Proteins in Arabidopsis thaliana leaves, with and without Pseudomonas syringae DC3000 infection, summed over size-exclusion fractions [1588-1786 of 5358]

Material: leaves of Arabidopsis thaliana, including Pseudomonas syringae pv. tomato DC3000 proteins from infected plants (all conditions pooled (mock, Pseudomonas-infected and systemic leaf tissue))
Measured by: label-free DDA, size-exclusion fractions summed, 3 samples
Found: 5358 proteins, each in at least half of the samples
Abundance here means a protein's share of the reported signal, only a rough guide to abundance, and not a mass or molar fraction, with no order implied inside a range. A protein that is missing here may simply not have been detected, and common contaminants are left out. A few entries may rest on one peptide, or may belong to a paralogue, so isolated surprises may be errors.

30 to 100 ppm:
Gene name,Protein,Organism
ABHD11,Alpha/beta-Hydrolases superfamily protein,Arabidopsis thaliana
acnB,Aconitate hydratase B,Pseudomonas syringae
AGD9,Probable ADP-ribosylation factor GTPase-activating protein AGD9,Arabidopsis thaliana
ahpC,Alkyl hydroperoxide reductase C,Pseudomonas syringae
AKHSDH2,"Bifunctional aspartokinase/homoserine dehydrogenase 2, chloroplastic",Arabidopsis thaliana
ALDH2B7,"Aldehyde dehydrogenase family 2 member B7, mitochondrial",Arabidopsis thaliana
ALS,"Acetolactate synthase, chloroplastic",Arabidopsis thaliana
At1g04850,F13M7.16 protein,Arabidopsis thaliana
At1g07700,"Thioredoxin-like 4, chloroplastic",Arabidopsis thaliana
At1g14300,Protein HGH1 homolog,Arabidopsis thaliana
At1g21350,AT1G21350 protein,Arabidopsis thaliana
At1g49750,At1g49750,Arabidopsis thaliana
At1g51650,"ATP synthase subunit epsilon, mitochondrial",Arabidopsis thaliana
At1g52730,Serine-threonine kinase receptor-associated protein,Arabidopsis thaliana
At1g56000,AT1G56000 protein,Arabidopsis thaliana
At1g56700,At1g56700,Arabidopsis thaliana
At1g57770,FAD/NAD(P)-binding oxidoreductase family protein,Arabidopsis thaliana
At1g60000,AT1G60000 protein,Arabidopsis thaliana
At1g62020,Coatomer subunit alpha-1,Arabidopsis thaliana
At1g66530,"Arginine--tRNA ligase, cytoplasmic",Arabidopsis thaliana
At1g67680,Signal recognition particle subunit SRP72,Arabidopsis thaliana
At1g73230,Nascent polypeptide-associated complex subunit beta,Arabidopsis thaliana
At2g05830,Methylthioribose-1-phosphate isomerase,Arabidopsis thaliana
At2g25950,At2g25950,Arabidopsis thaliana
At2g26230,Uricase,Arabidopsis thaliana
At2g35830,AT2G35830 protein,Arabidopsis thaliana
At2g41950,At2g41950/T6D20.26,Arabidopsis thaliana
At2g44920,"Thylakoid lumenal 15 kDa protein 1, chloroplastic",Arabidopsis thaliana
At3g07470,DUF538 family protein,Arabidopsis thaliana
At3g15260,Probable protein phosphatase 2C 39,Arabidopsis thaliana
At3g21360,Clavaminate synthase-like protein At3g21360,Arabidopsis thaliana
At3g28270,UPF0496 protein At3g28270,Arabidopsis thaliana
At3g44620,acid phosphatase,Arabidopsis thaliana
At3g49470,Nascent polypeptide-associated complex subunit alpha-like protein 2,Arabidopsis thaliana
At4g05090,"Putative 3'(2'),5'-bisphosphate nucleotidase, mitochondrial",Arabidopsis thaliana
At4g08520,Coatomer subunit zeta-3,Arabidopsis thaliana
At4g18930,Cyclic phosphodiesterase,Arabidopsis thaliana
At4g23730,glucose-6-phosphate 1-epimerase,Arabidopsis thaliana
At4g35850,"Pentatricopeptide repeat-containing protein At4g35850, mitochondrial",Arabidopsis thaliana
At5g12110,Elongation factor 1-beta 1,Arabidopsis thaliana
At5g16730,"WEB family protein At5g16730, chloroplastic",Arabidopsis thaliana
At5g19370,"Rhodanese-like/PpiC domain-containing protein 12, chloroplastic",Arabidopsis thaliana
At5g25070,Neurofilament light protein,Arabidopsis thaliana
At5g42220,AT5g42220/K5J14_2,Arabidopsis thaliana
At5g44400,Berberine bridge enzyme-like 26,Arabidopsis thaliana
At5g61970,Signal recognition particle subunit SRP68,Arabidopsis thaliana
ATNCER2,Neutral ceramidase,Arabidopsis thaliana
AXR1,NEDD8-activating enzyme E1 regulatory subunit AXR1,Arabidopsis thaliana
BCA5,"Beta carbonic anhydrase 5, chloroplastic",Arabidopsis thaliana
BSL2,Serine/threonine-protein phosphatase,Arabidopsis thaliana
CHI,Endochitinase CHI,Arabidopsis thaliana
CHI1,Chalcone--flavanone isomerase 1,Arabidopsis thaliana
CHY1,3-hydroxyisobutyryl-CoA hydrolase 1,Arabidopsis thaliana
CLH1,Chlorophyllase-1,Arabidopsis thaliana
CNX1,Molybdopterin biosynthesis protein CNX1,Arabidopsis thaliana
COG0212,5-formyltetrahydrofolate cyclo-ligase-like protein COG0212,Arabidopsis thaliana
CPK3,Calcium-dependent protein kinase 3,Arabidopsis thaliana
CRR41,"Protein CHLORORESPIRATORY REDUCTION 41, chloroplastic",Arabidopsis thaliana
CRT3,Calreticulin-3,Arabidopsis thaliana
CRY1,Cryptochrome-1,Arabidopsis thaliana
CSN1,COP9 signalosome complex subunit 1,Arabidopsis thaliana
CSN4,COP9 signalosome complex subunit 4,Arabidopsis thaliana
CuAOzeta,"Amine oxidase [copper-containing] zeta, peroxisomal",Arabidopsis thaliana
CXE4,"Probable carboxylesterase 4, mitochondrial",Arabidopsis thaliana
CXE5,Probable carboxylesterase 5,Arabidopsis thaliana
CYSD1,Bifunctional L-3-cyanoalanine synthase/cysteine synthase D1,Arabidopsis thaliana
DAPB3,"Dihydrodipicolinate reductase-like protein CRR1, chloroplastic",Arabidopsis thaliana
DJ1F,DJ-1 protein homolog F,Arabidopsis thaliana
DRP1C,Phragmoplastin DRP1C,Arabidopsis thaliana
DRP2B,Dynamin-2B,Arabidopsis thaliana
ECHIA,"Probable enoyl-CoA hydratase 1, peroxisomal",Arabidopsis thaliana
ECI2,"Enoyl-CoA delta isomerase 2, peroxisomal",Arabidopsis thaliana
EDS1,Protein EDS1,Arabidopsis thaliana
EIF3G1,Eukaryotic translation initiation factor 3 subunit G,Arabidopsis thaliana
ELP2,Elongator complex protein 2,Arabidopsis thaliana
ENODL19,Early nodulin-like protein 19,Arabidopsis thaliana
ETFA,"Electron transfer flavoprotein subunit alpha, mitochondrial",Arabidopsis thaliana
EXLA1,Expansin-like A1,Arabidopsis thaliana
EXO70A1,Exocyst complex component EXO70A1,Arabidopsis thaliana
F11C1_110,Anthranilate N-hydroxycinnamoyl/benzoyltransferase-like protein,Arabidopsis thaliana
F15G16.210,Eukaryotic aspartyl protease family protein,Arabidopsis thaliana
F17A17.1,"Putative ribulose-1,5-bisphosphate carboxylase/oxygenase small subunit N-methyltransferase I",Arabidopsis thaliana
F21O3.19,2Fe-2S ferredoxin-like superfamily protein,Arabidopsis thaliana
fabI,Enoyl-[acyl-carrier-protein] reductase [NADH],Pseudomonas syringae
FD2,"Ferredoxin-2, chloroplastic",Arabidopsis thaliana
FER3,"Ferritin-3, chloroplastic",Arabidopsis thaliana
FHY,Bifunctional riboflavin kinase/FMN phosphatase,Arabidopsis thaliana
FLR1,Leucine-rich repeat protein FLOR 1,Arabidopsis thaliana
G2484-1,G2484-1 protein,Arabidopsis thaliana
gabT-2,4-aminobutyrate aminotransferase,Pseudomonas syringae
GDPDL4,Glycerophosphodiester phosphodiesterase GDPDL4,Arabidopsis thaliana
GGCT2;3,Gamma-glutamylcyclotransferase 2-3,Arabidopsis thaliana
GGP3,Gamma-glutamyl peptidase 3,Arabidopsis thaliana
GGT1,Glutathione hydrolase 1,Arabidopsis thaliana
glcB1,Malate synthase G 1,Pseudomonas syringae
GLN1-1,Glutamine synthetase cytosolic isozyme 1-1,Arabidopsis thaliana
GSDA,Guanosine deaminase,Arabidopsis thaliana
GSTL2,"Glutathione S-transferase L2, chloroplastic",Arabidopsis thaliana
GUN4,"Tetrapyrrole-binding protein, chloroplastic",Arabidopsis thaliana
HGO,"Homogentisate 1,2-dioxygenase",Arabidopsis thaliana
HINT,HISTIDINE TRIAD NUCLEOTIDE-BINDING 2,Arabidopsis thaliana
HISN7,"Bifunctional phosphatase IMPL2, chloroplastic",Arabidopsis thaliana
hppD,4-hydroxyphenylpyruvate dioxygenase,Pseudomonas syringae
HSP70-16,Heat shock 70 kDa protein 16,Arabidopsis thaliana
htpG,Chaperone protein HtpG,Pseudomonas syringae
ILL4,IAA-amino acid hydrolase ILR1-like 4,Arabidopsis thaliana
ISPD,"2-C-methyl-D-erythritol 4-phosphate cytidylyltransferase, chloroplastic",Arabidopsis thaliana
KAI2,Probable esterase KAI2,Arabidopsis thaliana
KING1,SNF1-related protein kinase regulatory subunit gamma-1,Arabidopsis thaliana
LESV,"Protein LIKE EARLY STARVATION, chloroplastic",Arabidopsis thaliana
LOX1,Linoleate 9S-lipoxygenase 1,Arabidopsis thaliana
MAD1,Mitotic spindle checkpoint protein MAD1,Arabidopsis thaliana
MAP1D,"Methionine aminopeptidase 1D, chloroplastic/mitochondrial",Arabidopsis thaliana
MBK5.16,Pyruvate kinase,Arabidopsis thaliana
MES10,Methylesterase 10,Arabidopsis thaliana
MGL,Methionine gamma-lyase,Arabidopsis thaliana
MSJ1.22,fructose-bisphosphatase,Arabidopsis thaliana
MTK,Methylthioribose kinase,Arabidopsis thaliana
MVP1,Inactive GDSL esterase/lipase-like protein 25,Arabidopsis thaliana
MXF12.90,Acyltransferase-like protein,Arabidopsis thaliana
NCA1,Protein NCA1,Arabidopsis thaliana
ndhJ,"NAD(P)H-quinone oxidoreductase subunit J, chloroplastic",Arabidopsis thaliana
NRPB1,DNA-directed RNA polymerase II subunit RPB1,Arabidopsis thaliana
P5CSB,Delta-1-pyrroline-5-carboxylate synthase B,Arabidopsis thaliana
PA200,Proteasome activator subunit 4,Arabidopsis thaliana
PFD2,Prefoldin subunit 2,Arabidopsis thaliana
PIFI,Post-illumination chlorophyll fluorescence increase,Arabidopsis thaliana
PKP3,"Plastidial pyruvate kinase 3, chloroplastic",Arabidopsis thaliana
PMRT15,Protein arginine N-methyltransferase 1.5,Arabidopsis thaliana
PP2AA3,Serine/threonine-protein phosphatase 2A 65 kDa regulatory subunit A gamma isoform,Arabidopsis thaliana
PRMT14,Probable histone-arginine methyltransferase 1.4,Arabidopsis thaliana
psaC,Photosystem I iron-sulfur center,Arabidopsis thaliana
PSPTO_0728,Aldehyde dehydrogenase family protein,Pseudomonas syringae
PSPTO_1266,DNA-binding protein HU family,Pseudomonas syringae
PSPTO_1608,Glucose/Sorbosone dehydrogenase domain-containing protein,Pseudomonas syringae
PSPTO_4136,"Amino acid ABC transporter, periplasmic amino acid-binding protein",Pseudomonas syringae
PSPTO_4558,"Dipeptide ABC transporter, periplasmic dipeptide-binding protein, putative",Pseudomonas syringae
PSPTO_4919,"High affinity branched-chain amino acid ABC transporter, periplasmic amino acid-binding protein",Pseudomonas syringae
PSPTO_5134,NADP-dependent malic enzyme,Pseudomonas syringae
PSRP5,Large ribosomal subunit protein cL37,Arabidopsis thaliana
PTAC4,Plastid transcriptionally active 4,Arabidopsis thaliana
PYL1,Abscisic acid receptor PYL1,Arabidopsis thaliana
RABD2B,Ras-related protein RABD2b,Arabidopsis thaliana
RAD52-2,"DNA repair RAD52-like protein 2, chloroplastic",Arabidopsis thaliana
rbsB-1,"Ribose ABC transporter, periplasmic ribose-binding protein",Pseudomonas syringae
RGP5,Probable UDP-arabinopyranose mutase 5,Arabidopsis thaliana
RH11,DEAD-box ATP-dependent RNA helicase 11,Arabidopsis thaliana
RLPH2,Tyrosine-protein phosphatase RLPH2,Arabidopsis thaliana
ROG2,Trafficking protein particle complex subunit-like protein,Arabidopsis thaliana
RPL13AA,Large ribosomal subunit protein uL13z,Arabidopsis thaliana
RPL18B,Large ribosomal subunit protein eL18y,Arabidopsis thaliana
RPL30C,Large ribosomal subunit protein eL30x,Arabidopsis thaliana
RPL7AB,Large ribosomal subunit protein eL8y,Arabidopsis thaliana
RPL7C,Large ribosomal subunit protein uL30x,Arabidopsis thaliana
rplI,Large ribosomal subunit protein bL9,Pseudomonas syringae
rplQ,Large ribosomal subunit protein bL17,Pseudomonas syringae
rplW,Large ribosomal subunit protein uL23,Pseudomonas syringae
RPN1B,26S proteasome non-ATPase regulatory subunit 2 homolog B,Arabidopsis thaliana
RPN2B,26S proteasome non-ATPase regulatory subunit 1 homolog B,Arabidopsis thaliana
RPS31,Small ribosomal subunit protein bTHXc,Arabidopsis thaliana
rpsF,Small ribosomal subunit protein bS6,Pseudomonas syringae
rpsM,Small ribosomal subunit protein uS13,Pseudomonas syringae
rpsP,Small ribosomal subunit protein bS16,Pseudomonas syringae
rpsQ,Small ribosomal subunit protein uS17,Pseudomonas syringae
rpsR,Small ribosomal subunit protein bS18,Pseudomonas syringae
RPT4A,26S proteasome regulatory subunit 10B homolog A,Arabidopsis thaliana
SAE2,SUMO-activating enzyme subunit 2,Arabidopsis thaliana
SCPL29,Serine carboxypeptidase-like 29,Arabidopsis thaliana
SCPL42,Serine carboxypeptidase-like 42,Arabidopsis thaliana
SEC10b,Exocyst complex component SEC10b,Arabidopsis thaliana
SKS12,At1g55570/T5A14_1,Arabidopsis thaliana
SKS4,At4g22010,Arabidopsis thaliana
SPS2,"Solanesyl diphosphate synthase 2, chloroplastic",Arabidopsis thaliana
SRP-54C,Signal recognition particle subunit SRP54 3,Arabidopsis thaliana
SSU3,3-isopropylmalate dehydratase small subunit 3,Arabidopsis thaliana
SUMO2,Small ubiquitin-related modifier 2,Arabidopsis thaliana
SVB,At1g56580/F25P12_18,Arabidopsis thaliana
TAPX,L-ascorbate peroxidase,Arabidopsis thaliana
TH1,"Thiamine biosynthetic bifunctional enzyme TH1, chloroplastic",Arabidopsis thaliana
TIC62,"Protein TIC 62, chloroplastic",Arabidopsis thaliana
TIR,Toll/interleukin-1 receptor-like protein,Arabidopsis thaliana
tkt,Transketolase,Pseudomonas syringae
TLL1,At1g45200,Arabidopsis thaliana
TRAPPC13,At2g47960/T9J23.10,Arabidopsis thaliana
TRAPPC3,Trafficking protein particle complex subunit,Arabidopsis thaliana
TRS130,Trafficking protein particle complex II-specific subunit 130 homolog,Arabidopsis thaliana
UGD4,UDP-glucose 6-dehydrogenase 4,Arabidopsis thaliana
UGT71C4,Flavonol 3-O-glucosyltransferase UGT71C4,Arabidopsis thaliana
UGT74D1,UDP-glycosyltransferase 74D1,Arabidopsis thaliana
UGT76C2,UDP-glycosyltransferase 76C2,Arabidopsis thaliana
UGT78D2,Flavonol 3-O-glucosyltransferase,Arabidopsis thaliana
UGT79B2,UDP-glycosyltransferase 79B2,Arabidopsis thaliana
UGT85A1,UDP-glycosyltransferase 85A1,Arabidopsis thaliana
UPL1,E3 ubiquitin-protein ligase UPL1,Arabidopsis thaliana
VCR,Varicose-related protein,Arabidopsis thaliana
VPS51,Vacuolar protein sorting-associated protein 51 homolog,Arabidopsis thaliana
WHY1,"Single-stranded DNA-binding protein WHY1, chloroplastic",Arabidopsis thaliana
WSIP2,WUS-interacting protein 2,Arabidopsis thaliana
ZDS1,"Zeta-carotene desaturase, chloroplastic/chromoplastic",Arabidopsis thaliana